== At4g15545 – Uncharacterized protein At4g15545 in Arabidopsis thaliana ==

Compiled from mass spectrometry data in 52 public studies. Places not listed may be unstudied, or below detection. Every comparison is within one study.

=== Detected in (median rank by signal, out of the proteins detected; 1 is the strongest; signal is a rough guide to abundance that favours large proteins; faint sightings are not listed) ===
* seedling — #1000 of 4500 (16 studies, middle half 870 to 1400)
* leaf epidermis (Arabidopsis thaliana with Fusarium graminearum) — #1100 of 3600 (1 study)
* leaf — #1000 of 2300 (16 studies, middle half 760 to 1100)
* shoot — #1500 of 4400 (5 studies, 1000 to 3800)
* cultured cells — #1700 of 4700 (2 studies, 1700 to 1800)
* phyllosphere (Methylobacterium extorquens with Arabidopsis thaliana) — #1300 of 2200 (1 study)
* cell suspension culture — #2000 of 4800 (1 study)
* seedling (Arabidopsis thaliana with Actinacidiphila cocklensis) — #1400 of 2400 (1 study)
* rosette — #1700 of 3100 (4 studies, 710 to 2300)
* whole plant — #2200 of 4600 (5 studies, 470 to 3000)
* seedling (Arabidopsis thaliana with Actinacidiphila bryophytorum) — #1600 of 2400 (1 study)

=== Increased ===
* pNHP1 line vs wild type — leaves of 28-day-old Arabidopsis thaliana plants — 1.6× (n=3)
* pNHP2 line vs wild type — leaves of 28-day-old Arabidopsis thaliana plants — 1.8× (n=3)
* 24 h white light vs 0 h (etiolated) — whole seedlings of Arabidopsis thaliana Col-0 grown 3 days in the dark — 1.6× (n=3)
* 48 h white light vs 0 h (etiolated) — whole seedlings of Arabidopsis thaliana Col-0 grown 3 days in the dark — 2.1× (n=3)
* 72 h white light vs 0 h (etiolated) — whole seedlings of Arabidopsis thaliana Col-0 grown 3 days in the dark — 2× (n=3)
* 96 h white light vs 0 h (etiolated) — whole seedlings of Arabidopsis thaliana Col-0 grown 3 days in the dark — 1.9× (n=3)
* light-grown vs dark-grown — Arabidopsis thaliana cell suspension cultures — 1.9× (n=4)
* carbon starvation vs control with carbon, in atg7 knockout — Arabidopsis thaliana plants — 1.9× (n=4)

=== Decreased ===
* lincomycin vs untreated, in Col-0 — 6-day-old Arabidopsis thaliana Col-0 seedlings — 2.7× (n=3)
* lincomycin vs untreated, in gun1-102 mutant — 6-day-old Arabidopsis thaliana gun1-102 mutant seedlings — 3.9× (n=3)
* nitrogen starvation vs control with nitrogen, in atg5 knockout — Arabidopsis thaliana plants — 1.9× (n=4)

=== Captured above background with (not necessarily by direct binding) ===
* GFP-AGO1 pull-down vs Col-0 (no GFP) control pull-down, both after 1 h at 37°C — anti-GFP pull-downs from Arabidopsis thaliana seedlings — quantified only in GFP-AGO1 bait (n=4)

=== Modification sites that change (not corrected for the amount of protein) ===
* S240 and/or S242 phosphorylation (Q93W28): phosphate vs phosphate-starved — Arabidopsis thaliana suspension cell cultures — quantified only in phosphate (n=4)